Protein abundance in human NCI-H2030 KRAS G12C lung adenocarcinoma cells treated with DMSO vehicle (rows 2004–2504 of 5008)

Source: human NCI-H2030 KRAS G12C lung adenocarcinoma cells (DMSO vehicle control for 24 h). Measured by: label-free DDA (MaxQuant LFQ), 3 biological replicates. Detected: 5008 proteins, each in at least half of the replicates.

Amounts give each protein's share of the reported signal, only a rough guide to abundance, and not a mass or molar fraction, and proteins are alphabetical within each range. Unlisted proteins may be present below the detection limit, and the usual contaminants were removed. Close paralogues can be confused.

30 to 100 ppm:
• AAMP Angio-associated migratory cell protein
• AAR2 Protein AAR2 homolog
• AATF Protein AATF
• ABCF3 ATP-binding cassette sub-family F member 3
• ABHD16A Phosphatidylserine lipase ABHD16A
• ABRACL Costars family protein ABRACL
• ACAD9 Complex I assembly factor ACAD9, mitochondrial
• ACBD3 Golgi resident protein GCP60
• ADGRE5 Adhesion G protein-coupled receptor E5
• AGK Acylglycerol kinase, mitochondrial
• AHCYL1 S-adenosylhomocysteine hydrolase-like protein 1
• AHR Aryl hydrocarbon receptor
• AIFM2 Ferroptosis suppressor protein 1
• AK6 Adenylate kinase isoenzyme 6
• AKAP12 A-kinase anchor protein 12
• AKAP17A A-kinase anchor protein 17A
• AKT1 RAC-alpha serine/threonine-protein kinase
• ALDH16A1 Aldehyde dehydrogenase family 16 member A1
• ALG1 Chitobiosyldiphosphodolichol beta-mannosyltransferase
• ALG6 Dolichyl pyrophosphate Man9GlcNAc2 alpha-1,3-glucosyltransferase
• ALKBH5 RNA demethylase ALKBH5
• AMFR E3 ubiquitin-protein ligase AMFR
• AP1G2 AP-1 complex subunit gamma-like 2
• APLP2 Amyloid beta precursor like protein 2
• APOBEC3B/APOBEC3A DNA dC->dU-editing enzyme APOBEC-3B
• AQR RNA helicase aquarius
• ARIH1 E3 ubiquitin-protein ligase ARIH1
• ARMC1 Armadillo repeat-containing protein 1
• ASCC2 Activating signal cointegrator 1 complex subunit 2
• ASCC3 Activating signal cointegrator 1 complex subunit 3
• ATP2B1 Plasma membrane calcium-transporting ATPase 1
• ATP5PF ATP synthase peripheral stalk subunit F6, mitochondrial
• ATP6V0A1 V-type proton ATPase 116 kDa subunit a 1
• ATP6V0D1 V-type proton ATPase subunit d 1
• AURKA Aurora kinase A
• BABAM2 BRISC and BRCA1-A complex member 2
• BCAS2 Pre-mRNA-splicing factor SPF27
• BCAT2 Branched-chain-amino-acid aminotransferase, mitochondrial
• BID BH3-interacting domain death agonist
• BIN1 Myc box-dependent-interacting protein 1
• BLMH Bleomycin hydrolase
• BNIP2 BCL2/adenovirus E1B 19 kDa protein-interacting protein 2
• BPNT1 3'(2'),5'-bisphosphate nucleotidase 1
• BPNT2 Golgi-resident adenosine 3',5'-bisphosphate 3'-phosphatase
• BRD4 Bromodomain-containing protein 4
• BROX BRO1 domain-containing protein BROX
• BZW2 eIF5-mimic protein 1
• C11orf68 UPF0696 protein C11orf68
• C19orf53 Leydig cell tumor 10 kDa protein homolog
• C5orf22 UPF0489 protein C5orf22
• C8orf82 UPF0598 protein C8orf82
• CANT1 Soluble calcium-activated nucleotidase 1
• CAPG Macrophage-capping protein
• CASP3 Caspase-3
• CASP8 Caspase-8
• CBFB Core-binding factor subunit beta
• CCDC124 Coiled-coil domain-containing protein 124
• CCDC86 Coiled-coil domain-containing protein 86
• CCNK Cyclin-K
• CD2BP2 CD2 antigen cytoplasmic tail-binding protein 2
• CD63 CD63 antigen
• CD81 CD81 antigen
• CDC20 Cell division cycle protein 20 homolog
• CDC42BPB Serine/threonine-protein kinase MRCK beta
• CDC42SE2 CDC42 small effector protein 2
• CDC73 Parafibromin
• CDK5 Cyclin-dependent kinase 5
• CDK6 Cyclin-dependent kinase 6
• CEMIP2 Cell surface hyaluronidase CEMIP2
• CEP250 Centrosome-associated protein CEP250
• CHAC2 Glutathione-specific gamma-glutamylcyclotransferase 2
• CHAMP1 Chromosome alignment-maintaining phosphoprotein 1
• CHD1L Chromodomain-helicase-DNA-binding protein 1-like
• CHERP Calcium homeostasis endoplasmic reticulum protein
• CHM Rab proteins geranylgeranyltransferase component A 1
• CHMP4A Charged multivesicular body protein 4a
• CIAO1 Probable cytosolic iron-sulfur protein assembly protein CIAO1
• CIAO2B Cytosolic iron-sulfur assembly component 2B
• CISD3 CDGSH iron-sulfur domain-containing protein 3, mitochondrial
• CKAP5 Cytoskeleton-associated protein 5
• CLASP1 CLIP-associating protein 1
• CLASP2 CLIP-associating protein 2
• CLPB Mitochondrial disaggregase
• CLPP ATP-dependent Clp protease proteolytic subunit, mitochondrial
• CLPTM1 Putative lipid scramblase CLPTM1
• CLPX ATP-dependent clpX-like chaperone, mitochondrial
• CNTNAP1 Contactin-associated protein 1
• COL14A1 Collagen alpha-1(XIV) chain
• COMMD4 COMM domain-containing protein 4
• COPG2 Coatomer subunit gamma-2
• COPS7A COP9 signalosome complex subunit 7a
• COPS8 COP9 signalosome complex subunit 8
• CORO7 Coronin-7
• COX7C Cytochrome c oxidase subunit 7C, mitochondrial
• CPSF4 Cleavage and polyadenylation specificity factor subunit 4
• CSNK1E Casein kinase I isoform epsilon
• CTCF Transcriptional repressor CTCF
• CTH Cystathionine gamma-lyase
• CTPS2 CTP synthase 2
• CUL5 Cullin-5
• CWC27 Spliceosome-associated protein CWC27 homolog
• CXADR Coxsackievirus and adenovirus receptor
• DAP3 Small ribosomal subunit protein mS29
• DARS2 Aspartate--tRNA ligase, mitochondrial
• DAXX Death domain-associated protein 6
• DCAF13 DDB1- and CUL4-associated factor 13
• DCAF7 DDB1- and CUL4-associated factor 7
• DDX20 Probable ATP-dependent RNA helicase DDX20
• DDX41 Probable ATP-dependent RNA helicase DDX41
• DDX50 ATP-dependent RNA helicase DDX50
• DDX54 ATP-dependent RNA helicase DDX54
• DDX56 Probable ATP-dependent RNA helicase DDX56
• DEGS1 Sphingolipid delta(4)-desaturase DES1
• DENR Density-regulated protein
• DHPS Deoxyhypusine synthase
• DHTKD1 2-oxoadipate dehydrogenase complex component E1
• DHX36 ATP-dependent DNA/RNA helicase DHX36
• DHX57 Putative ATP-dependent RNA helicase DHX57
• DHX8 ATP-dependent RNA helicase DHX8
• DIABLO Diablo IAP-binding mitochondrial protein
• DIAPH1 Protein diaphanous homolog 1
• DIMT1 Dimethyladenosine transferase
• DNAJA3 DnaJ homolog subfamily A member 3, mitochondrial
• DNAJC11 DnaJ homolog subfamily C member 11
• DNAJC9 DnaJ homolog subfamily C member 9
• DOCK7 Dedicator of cytokinesis protein 7
• DRAP1 Dr1-associated corepressor
• DRG2 Developmentally-regulated GTP-binding protein 2
• DUSP23 Dual specificity protein phosphatase 23
• ECPAS Proteasome adapter and scaffold protein ECM29
• EDIL3 EGF-like repeat and discoidin I-like domain-containing protein 3
• EEA1 Early endosome antigen 1
• EFHD2 EF-hand domain-containing protein D2
• EGFR Epidermal growth factor receptor
• EIF2B3 Translation initiation factor eIF2B subunit gamma
• EIF2B5 Translation initiation factor eIF2B subunit epsilon
• EIF2D Eukaryotic translation initiation factor 2D
• ELMO2 Engulfment and cell motility protein 2
• ELOVL5 Very long chain fatty acid elongase 5
• ELP1 Elongator complex protein 1
• EMC2 ER membrane protein complex subunit 2
• EMC3 ER membrane protein complex subunit 3
• ENOPH1 Enolase-phosphatase E1
• EPHA2 Ephrin type-A receptor 2
• ERGIC1 Endoplasmic reticulum-Golgi intermediate compartment protein 1
• ERLEC1 Endoplasmic reticulum lectin 1
• ERLIN1 Erlin-1
• ERLIN2 Erlin-2
• EXOC1 Exocyst complex component 1
• EXOC7 Exocyst complex component 7
• EXOC8 Exocyst complex component 8
• EXOSC10 Exosome complex component 10
• EXOSC3 Exosome complex component RRP40
• EXOSC5 Exosome complex component RRP46
• EXOSC6 Exosome complex component MTR3
• FADD FAS-associated death domain protein
• FAF1 FAS-associated factor 1
• FAHD2A Oxaloacetate tautomerase FAHD2A, mitochondrial
• FAM120A Constitutive coactivator of PPAR-gamma-like protein 1
• FANCI Fanconi anemia group I protein
• FBXO6 F-box only protein 6
• FKBP1A Peptidyl-prolyl cis-trans isomerase FKBP1A
• FLAD1 FAD synthase
• FLOT2 Flotillin-2
• FMNL1 Formin-like protein 1
• FMNL2 Formin-like protein 2
• FNDC3B Fibronectin type III domain-containing protein 3B
• GAA Lysosomal alpha-glucosidase
• GALK1 Galactokinase
• GEMIN4 Gem-associated protein 4
• GET4 Golgi to ER traffic protein 4 homolog
• GLYR1 Cytokine-like nuclear factor N-PAC
• GNA11 Guanine nucleotide-binding protein subunit alpha-11
• GOSR2 Golgi SNAP receptor complex member 2
• GPAT3 Glycerol-3-phosphate acyltransferase 3
• GPKOW G-patch domain and KOW motifs-containing protein
• GTF2A2 Transcription initiation factor IIA subunit 2
• GTF2F2 General transcription factor IIF subunit 2
• HBS1L HBS1-like protein
• HEATR1 HEAT repeat-containing protein 1
• HEBP2 Heme-binding protein 2
• HERC4 Probable E3 ubiquitin-protein ligase HERC4
• HEXA Beta-hexosaminidase subunit alpha
• HK2 Hexokinase-2
• HMBS Porphobilinogen deaminase
• HSBP1 Heat shock factor-binding protein 1
• HSPA13 Heat shock 70 kDa protein 13
• HTATSF1 17S U2 SnRNP complex component HTATSF1
• HYPK Huntingtin-interacting protein K
• IDI1 Isopentenyl-diphosphate Delta-isomerase 1
• IFITM3/IFITM2/IFITM1 Interferon-induced transmembrane protein 3
• IFT27 Intraflagellar transport protein 27 homolog
• IGF2BP2 Insulin-like growth factor 2 mRNA-binding protein 2
• IGF2R Cation-independent mannose-6-phosphate receptor
• IKBIP Inhibitor of nuclear factor kappa-B kinase-interacting protein
• ILKAP Integrin-linked kinase-associated serine/threonine phosphatase 2C
• IMP3 U3 small nucleolar ribonucleoprotein protein IMP3
• IMP4 U3 small nucleolar ribonucleoprotein protein IMP4
• INTS3 Integrator complex subunit 3
• IPO11 Importin-11
• IRF2BP1 Interferon regulatory factor 2-binding protein 1
• IRF2BPL Probable E3 ubiquitin-protein ligase IRF2BPL
• IRGQ Immunity-related GTPase family Q protein
• ITCH E3 ubiquitin-protein ligase Itchy homolog
• ITGA5 Integrin alpha-5
• IWS1 Protein IWS1 homolog
• JAGN1 Protein jagunal homolog 1
• JMJD6 Bifunctional arginine demethylase and lysyl-hydroxylase JMJD6
• KIF11 Kinesin-like protein KIF11
• KIF2C Kinesin-like protein KIF2C
• KRI1 Protein KRI1 homolog
• LAMB1 Laminin subunit beta-1
• LAMP2 Lysosome-associated membrane glycoprotein 2
• LAMTOR5 Ragulator complex protein LAMTOR5
• LARP4B La-related protein 4B
• LIG1 DNA ligase 1
• LIMS1 LIM and senescent cell antigen-like-containing domain protein 1
• LIN7C/LIN7A Protein lin-7 homolog C
• LNPEP Leucyl-cystinyl aminopeptidase
• LPIN1 Phosphatidate phosphatase LPIN1
• LRWD1 Leucine-rich repeat and WD repeat-containing protein 1
• LSM14A Protein LSM14 homolog A
• LSR Lipolysis-stimulated lipoprotein receptor
• MAP2K2 Dual specificity mitogen-activated protein kinase kinase 2
• MAP3K7 Mitogen-activated protein kinase kinase kinase 7
• MAP4K4 Mitogen-activated protein kinase kinase kinase kinase 4
• MAP7D1 MAP7 domain-containing protein 1
• MARCHF5 E3 ubiquitin-protein ligase MARCHF5
• MAVS Mitochondrial antiviral-signaling protein
• MDC1 Mediator of DNA damage checkpoint protein 1
• METTL3 N(6)-adenosine-methyltransferase catalytic subunit METTL3
• MFN1 Mitofusin-1
• MGLL Monoglyceride lipase
• MID1 E3 ubiquitin-protein ligase Midline-1
• MLH1 DNA mismatch repair protein Mlh1
• MLKL Mixed lineage kinase domain-like protein
• MMP24OS Protein MMP24OS
• MRPL13 Large ribosomal subunit protein uL13m
• MRPL23 Large ribosomal subunit protein uL23m
• MRPL27 Large ribosomal subunit protein bL27m
• MRPL28 Large ribosomal subunit protein bL28m
• MRPL37 Large ribosomal subunit protein mL37
• MRPL38 Large ribosomal subunit protein mL38
• MRPL39 Large ribosomal subunit protein mL39
• MRPL41 Large ribosomal subunit protein mL41
• MRPL44 Large ribosomal subunit protein mL44
• MRPL48 Large ribosomal subunit protein mL48
• MRPL54 Large ribosomal subunit protein mL54
• MRPS12 Small ribosomal subunit protein uS12m
• MRPS18A Large ribosomal subunit protein mL66
• MRPS22 Small ribosomal subunit protein mS22
• MRPS30 Large ribosomal subunit protein mL65
• MRPS5 Small ribosomal subunit protein uS5m
• MRPS9 Small ribosomal subunit protein uS9m
• MSTO1 Protein misato homolog 1
• MT-ATP8 ATP synthase F(0) complex subunit 8
• MT-CO1 Cytochrome c oxidase subunit 1
• MT-ND5 NADH-ubiquinone oxidoreductase chain 5
• MTHFD1L Monofunctional C1-tetrahydrofolate synthase, mitochondrial
• MTHFS 5-formyltetrahydrofolate cyclo-ligase
• MTIF2 Translation initiation factor IF-2, mitochondrial
• MYO6 Unconventional myosin-VI
• NCAPG Condensin complex subunit 3
• NCAPH Condensin complex subunit 2
• NCBP1 Nuclear cap-binding protein subunit 1
• NCOA5 Nuclear receptor coactivator 5
• NDUFA12 NADH dehydrogenase [ubiquinone] 1 alpha subcomplex subunit 12
• NDUFA6 NADH dehydrogenase [ubiquinone] 1 alpha subcomplex subunit 6
• NDUFAF3 NADH dehydrogenase [ubiquinone] 1 alpha subcomplex assembly factor 3
• NDUFAF4 NADH dehydrogenase [ubiquinone] 1 alpha subcomplex assembly factor 4
• NDUFB6 NADH dehydrogenase [ubiquinone] 1 beta subcomplex subunit 6
• NDUFC2/NDUFC2-KCTD14 NADH dehydrogenase [ubiquinone] 1 subunit C2
• NDUFS5 NADH dehydrogenase [ubiquinone] iron-sulfur protein 5
• NDUFS8 NADH dehydrogenase [ubiquinone] iron-sulfur protein 8, mitochondrial
• NECAP2 Adaptin ear-binding coat-associated protein 2
• NEDD4L E3 ubiquitin-protein ligase NEDD4-like
• NEK9 Serine/threonine-protein kinase Nek9
• NFKB1 Nuclear factor NF-kappa-B p105 subunit
• NGDN Neuroguidin
• NHERF1 Na(+)/H(+) exchange regulatory cofactor NHE-RF1
• NLE1 Notchless protein homolog 1
• NMI N-myc-interactor
• NOC4L Nucleolar complex protein 4 homolog
• NOL9 Polynucleotide 5'-hydroxyl-kinase NOL9
• NPTN Neuroplastin
• NR2C2AP Nuclear receptor 2C2-associated protein
• NTN4 Netrin-4
• NUBP2 Cytosolic Fe-S cluster assembly factor NUBP2
• NUDCD2 NudC domain-containing protein 2
• NUDT2 Bis(5'-nucleosyl)-tetraphosphatase [asymmetrical]
• NUDT3 Diphosphoinositol polyphosphate phosphohydrolase 1
• NUP107 Nuclear pore complex protein Nup107
• NUP160 Nuclear pore complex protein Nup160
• NUP50 Nuclear pore complex protein Nup50
• NUP62 Nuclear pore glycoprotein p62
• NUP85 Nuclear pore complex protein Nup85
• NUP98 Nuclear pore complex protein Nup98-Nup96
• NXF1 Nuclear RNA export factor 1
• OCIAD2 OCIA domain-containing protein 2
• OGFR Opioid growth factor receptor
• OGT UDP-N-acetylglucosamine--peptide N-acetylglucosaminyltransferase 110 kDa subunit
• OPA1 Dynamin-like GTPase OPA1, mitochondrial
• OPTN Optineurin
• OXCT1 Succinyl-CoA:3-ketoacid coenzyme A transferase 1, mitochondrial
• PAK1IP1 p21-activated protein kinase-interacting protein 1
• PARN Poly(A)-specific ribonuclease PARN
• PAWR PRKC apoptosis WT1 regulator protein
• PBK Lymphokine-activated killer T-cell-originated protein kinase
• PC Pyruvate carboxylase, mitochondrial
• PCNP PEST proteolytic signal-containing nuclear protein
• PDCL3 Phosducin-like protein 3
• PDE12 2',5'-phosphodiesterase 12
• PDIA5 Protein disulfide-isomerase A5
• PDLIM7 PDZ and LIM domain protein 7
• PDXDC1 Pyridoxal-dependent decarboxylase domain-containing protein 1
• PELO Protein pelota homolog
• PEX19 Peroxisomal biogenesis factor 19
• PGRMC2 Membrane-associated progesterone receptor component 2
• PITHD1 PITH domain-containing protein 1
• PITPNA Phosphatidylinositol transfer protein alpha isoform
• PKN1 Serine/threonine-protein kinase N1
• PLAA Phospholipase A-2-activating protein
• PLCG1 1-phosphatidylinositol 4,5-bisphosphate phosphodiesterase gamma-1
• PLPBP Pyridoxal phosphate homeostasis protein
• PM20D2 Xaa-Arg dipeptidase
• PNPO Pyridoxine-5'-phosphate oxidase
• POFUT2 GDP-fucose protein O-fucosyltransferase 2
• POLD2 DNA polymerase delta subunit 2
• POLR2E DNA-directed RNA polymerases I, II, and III subunit RPABC1
• POP1 Ribonucleases P/MRP protein subunit POP1
• PPA2 Inorganic pyrophosphatase 2, mitochondrial
• PPFIBP1 Liprin-beta-1
• PPIC Peptidyl-prolyl cis-trans isomerase C
• PPIL4 Peptidyl-prolyl cis-trans isomerase-like 4
• PPP1R13L RelA-associated inhibitor
• PPP1R14B Protein phosphatase 1 regulatory subunit 14B
• PPP1R18 Phostensin
• PPP3CA Protein phosphatase 3 catalytic subunit alpha
• PPP4R2 Serine/threonine-protein phosphatase 4 regulatory subunit 2
• PPP4R3A Serine/threonine-protein phosphatase 4 regulatory subunit 3A
• PPP6R1 Serine/threonine-protein phosphatase 6 regulatory subunit 1
• PRC1 Protein regulator of cytokinesis 1
• PREPL Prolyl endopeptidase-like
• PRKAB1 5'-AMP-activated protein kinase subunit beta-1
• PRKACA cAMP-dependent protein kinase catalytic subunit alpha
• PRPF3 U4/U6 small nuclear ribonucleoprotein Prp3
• PRPF4 U4/U6 small nuclear ribonucleoprotein Prp4
• PRPSAP1 Phosphoribosyl pyrophosphate synthase-associated protein 1
• PRXL2A Peroxiredoxin-like 2A
• PSEN1/PSEN2 Presenilin-1
• PSIP1 PC4 and SFRS1-interacting protein
• PSME4 Proteasome activator complex subunit 4
• PSMG2 Proteasome assembly chaperone 2
• PSPH Phosphoserine phosphatase
• PTCD3 Small ribosomal subunit protein mS39
• PTGR2 Prostaglandin reductase 2
• PTK2 Focal adhesion kinase 1
• PTP4A1 Protein tyrosine phosphatase type IVA 1
• PTPN6 Tyrosine-protein phosphatase non-receptor type 6
• PWP1 Periodic tryptophan protein 1 homolog
• PXN Paxillin
• QDPR Dihydropteridine reductase
• RAB21 Ras-related protein Rab-21
• RAB31 Ras-related protein Rab-31
• RAB3GAP1 Rab3 GTPase-activating protein catalytic subunit
• RASA1 Ras GTPase-activating protein 1
• RAVER1 Ribonucleoprotein PTB-binding 1
• RBBP9 Serine hydrolase RBBP9
• RBM15 RNA-binding protein 15
• RBM22 Pre-mRNA-splicing factor RBM22
• RBM27 RNA-binding protein 27
• RBM28 RNA-binding protein 28
• RBMS2 RNA-binding motif, single-stranded-interacting protein 2
• RETREG3 Reticulophagy regulator 3
• RETSAT All-trans-retinol 13,14-reductase
• RIN1 Ras and Rab interactor 1
• RMDN3 Regulator of microtubule dynamics protein 3
• RNF20 E3 ubiquitin-protein ligase BRE1A
• RNF40 E3 ubiquitin-protein ligase BRE1B
• RNMT mRNA cap guanine-N(7) methyltransferase
• RPP30 Ribonuclease P protein subunit p30
• RPS6KA1 Ribosomal protein S6 kinase alpha-1
• RRP1 Ribosomal RNA processing protein 1 homolog A
• RRP1B Ribosomal RNA processing protein 1 homolog B
• RRP7A Ribosomal RNA-processing protein 7 homolog A
• RRP8 Ribosomal RNA-processing protein 8
• RRP9 U3 small nucleolar RNA-interacting protein 2
• RTCA RNA 3'-terminal phosphate cyclase
• RUFY1 RUN and FYVE domain-containing protein 1
• RUSF1 RUS family member 1
• SAMD4A Protein Smaug homolog 1
• SAP18 Histone deacetylase complex subunit SAP18
• SART1 U4/U6.U5 tri-snRNP-associated protein 1
• SCRIB Protein scribble homolog
• SCYL2 SCY1-like protein 2
• SDC1 Syndecan-1
• SEC24A Protein transport protein Sec24A
• SEC61G Protein transport protein Sec61 subunit gamma
• SEH1L Nucleoporin SEH1
• SEL1L Protein sel-1 homolog 1
• SERPINB9 Serpin B9
• SF3B5 Splicing factor 3B subunit 5
• SGPP1 Sphingosine-1-phosphate phosphatase 1
• SKP1 S-phase kinase-associated protein 1
• SLC1A4 Neutral amino acid transporter A
• SLC2A3/SLC2A14 Solute carrier family 2, facilitated glucose transporter member 3
• SLC38A2 Sodium-coupled neutral amino acid symporter 2
• SLC39A14 Metal cation symporter ZIP14
• SLTM SAFB-like transcription modulator
• SMAD2 Mothers against decapentaplegic homolog 2
• SMARCC2 SWI/SNF complex subunit SMARCC2
• SMC3 Structural maintenance of chromosomes protein 3
• SMCHD1 Structural maintenance of chromosomes flexible hinge domain-containing protein 1
• SMIM12 Small integral membrane protein 12
• SMNDC1 Survival of motor neuron-related-splicing factor 30
• SNX9 Sorting nexin-9
• SORBS3 Vinexin
• SPATS2 Spermatogenesis-associated serine-rich protein 2
• SPATS2L SPATS2-like protein
• SPC24 Kinetochore protein Spc24
• SRSF5 Serine/arginine-rich splicing factor 5
• STK26 Serine/threonine-protein kinase 26
• STK39 STE20/SPS1-related proline-alanine-rich protein kinase
• STK4 Serine/threonine-protein kinase 4
• STRN Striatin
• STRN3 Striatin-3
• STX12 Syntaxin-12
• STX5 Syntaxin-5
• STX7 Syntaxin-7
• SUCLA2 Succinate--CoA ligase [ADP-forming] subunit beta, mitochondrial
• SUMF2 Inactive C-alpha-formylglycine-generating enzyme 2
• SYNJ2BP Synaptojanin-2-binding protein
• SYNRG Synergin gamma
• TAX1BP3 Tax1-binding protein 3
• TBC1D5 TBC1 domain family member 5
• TBL1XR1 F-box-like/WD repeat-containing protein TBL1XR1
• TERF2IP Telomeric repeat-binding factor 2-interacting protein 1
• TFAM Transcription factor A, mitochondrial
• THBS1 Thrombospondin-1
• THOC5 THO complex subunit 5
• THOP1 Thimet oligopeptidase
• THUMPD3 tRNA (guanine(6)-N(2))-methyltransferase THUMP3
• TIAL1 Nucleolysin TIAR
• TIMM13 Mitochondrial import inner membrane translocase subunit Tim13
• TIMM23 Mitochondrial import inner membrane translocase subunit Tim23
• TIMM29 Mitochondrial import inner membrane translocase subunit Tim29
• TMED8 Protein TMED8
• TMEM245 Transmembrane protein 245
• TNKS1BP1 182 kDa tankyrase-1-binding protein
• TNPO2 Transportin-2
• TOM1 Target of Myb1 membrane trafficking protein
• TOP2B DNA topoisomerase 2-beta
• TPP2 Tripeptidyl-peptidase 2
• TRA2A Transformer-2 protein homolog alpha
• TRIP13 Pachytene checkpoint protein 2 homolog
• TRMT1 tRNA (guanine(26)-N(2))-dimethyltransferase
• TRMT10C tRNA methyltransferase 10 homolog C
• TRMT61A tRNA (adenine(58)-N(1))-methyltransferase catalytic subunit TRMT61A
• TSPYL1 Testis-specific Y-encoded-like protein 1
• TST Thiosulfate sulfurtransferase
• TTC4 Tetratricopeptide repeat protein 4
• TTI1 TELO2-interacting protein 1 homolog
• TXNDC9 Thioredoxin domain-containing protein 9
• UBE2Q1 Ubiquitin-conjugating enzyme E2 Q1
• UBE2S Ubiquitin-conjugating enzyme E2 S
• UBE2T Ubiquitin-conjugating enzyme E2 T
• UBE2V2 Ubiquitin-conjugating enzyme E2 variant 2
• UBE4B Ubiquitin conjugation factor E4 B
• UBR4 E3 ubiquitin-protein ligase UBR4
• UCHL3 Ubiquitin carboxyl-terminal hydrolase isozyme L3
• UCHL5 Ubiquitin carboxyl-terminal hydrolase isozyme L5
• UHRF1 E3 ubiquitin-protein ligase UHRF1
• UQCR10 Cytochrome b-c1 complex subunit 9
• UQCRB Cytochrome b-c1 complex subunit 7
• USP15 Ubiquitin carboxyl-terminal hydrolase 15
• UTP4 U3 small nucleolar RNA-associated protein 4 homolog
• UTRN Utrophin
• VAC14 Protein VAC14 homolog
• VKORC1L1 Vitamin K epoxide reductase complex subunit 1-like protein 1
• VPS33B Vacuolar protein sorting-associated protein 33B
• VPS45 Vacuolar protein sorting-associated protein 45
• VWA5A von Willebrand factor A domain-containing protein 5A
• WASF2 Actin-binding protein WASF2
• WASHC4 WASH complex subunit 4
• WASHC5 WASH complex subunit 5
• WBP11 WW domain-binding protein 11
• WDHD1 WD repeat and HMG-box DNA-binding protein 1
• WDR26 WD repeat-containing protein 26
• WDR33 pre-mRNA 3' end processing protein WDR33
• WDR36 WD repeat-containing protein 36
• XRCC1 DNA repair protein XRCC1
• YAP1 Transcriptional coactivator YAP1
• YARS2 Tyrosine--tRNA ligase, mitochondrial
• YIPF5 Protein YIPF5
• YKT6 Synaptobrevin homolog YKT6
• YTHDF1 YTH domain-containing family protein 1
• ZC3H14 Zinc finger CCCH domain-containing protein 14
• ZFR Zinc finger RNA-binding protein
• ZNF326 DBIRD complex subunit ZNF326
• ZNF638 Zinc finger protein 638
• ZRANB2 Zinc finger Ran-binding domain-containing protein 2